Title: Small-molecule composition of human HEC-1-A endometrial cancer cell culture supernatant

Medium conditioned by the human endometrial adenocarcinoma line HEC-1-A was collected without any bacterial inoculation. It serves as the baseline for tests of which secreted or leftover metabolites Streptococcus pyogenes strains consume or release. Amino acids, amines, bile acids and other small molecules were quantified with a targeted LC-MS/MS panel.

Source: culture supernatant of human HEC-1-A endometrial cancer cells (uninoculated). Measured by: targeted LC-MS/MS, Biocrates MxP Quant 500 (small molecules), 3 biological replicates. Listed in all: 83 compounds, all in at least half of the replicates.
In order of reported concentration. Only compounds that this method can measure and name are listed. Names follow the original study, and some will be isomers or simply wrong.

1. Lactic acid
2. Cysteine
3. Asparagine
4. Isoleucine
5. Leucine
6. Serine
7. Cystine
8. Lysine
9. Glutamic acid
10. Glycine
11. Threonine
12. Proline
13. Aspartic acid
14. trans-4-Hydroxyproline
15. Valine
16. Indole
17. Tyrosine
18. Phenylalanine
19. Histidine
20. Methionine
21. Alanine
22. Methionine sulfoxide
23. Choline
24. Tryptophan
25. Ornithine
26. beta-Alanine
27. Glutamine
28. Betaine
29. Homocysteine
30. Creatinine
31. Kynurenine
32. Taurine
33. Hippuric acid
34. Succinic acid
35. 2-Aminoadipic acid
36. 1-Methylhistidine
37. Xanthine
38. Citrulline
39. Hydroxyglutaric acid
40. Hypoxanthine
41. 4-Hydroxyproline
42. Histamine
43. Prolinebetaine
44. 2-Aminobutyric acid
45. ADMA
46. Indole-3-acetic acid
47. Dopamine
48. Spermine
49. Spermidine
50. Taurocholic acid
51. DCA 12:0
52. Sarcosine
53. DOPA
54. Aconitic acid
55. Phenylacetylglutamine
56. Carnosine
57. GABA
58. Chenodeoxycholic acid
59. TMAO
60. Cortisone
61. Trigonelline
62. 3-Methylhistidine
63. Anserine
64. SDMA
65. Cortisol
66. Putrescine
67. Glycocholic acid
68. Serotonin
69. N-Acetylornithine
70. p-Cresol sulfate
71. 5-Aminovaleric acid
72. DHEA sulfate
73. Indole-3-propionic acid
74. Tryptophan betaine
75. Glycoursodeoxycholic acid
76. Taurochenodeoxycholic acid
77. Homoarginine
78. Cholic acid
79. Indoxyl sulfate
80. Glycochenodeoxycholic acid
81. Glycolithocholic acid
82. Glycodeoxycholic acid
83. Taurolithocholic acid

Lactic acid leads the list, as expected from the glycolytic output of cultured cancer cells, followed by amino acids supplied by the culture medium such as cysteine, asparagine and the branched-chain amino acids. Glutamine reads low for a standard medium component, which may reflect uptake by the cells or its breakdown during storage. Bile acids and steroid hormones sit at trace levels, consistent with medium that carries little serum.